Title: At3g21360 (Clavaminate synthase-like protein At3g21360), Arabidopsis thaliana [Q9LIG0]

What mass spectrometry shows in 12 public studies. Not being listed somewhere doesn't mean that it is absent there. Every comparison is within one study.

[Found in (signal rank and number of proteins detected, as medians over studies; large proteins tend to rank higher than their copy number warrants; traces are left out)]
• whole plant: rank 2100 of 8500 (2 studies, 1300 to 2900)
• embryo: rank 1100 of 1900 (1 study)
• leaf: rank 1700 of 2800 (3 studies, 820 to 2200)
• seed: rank 3000 of 7800 (1 study)
• dry seed: rank 2000 of 2800 (1 study)
• seedling: rank 3300 of 6300 (3 studies, 2000 to 3900)

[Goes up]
• seeds of Arabidopsis thaliana accession Cvi-0 vs seeds of Arabidopsis thaliana accession Col-0; Cvi-0 vs Col-0, imbibed seeds, monosomal fraction: 3.1× (n=3)

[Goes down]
• Arabidopsis thaliana plants; nitrogen starvation vs control with nitrogen, in atg7 knockout: 1.7× (n=4)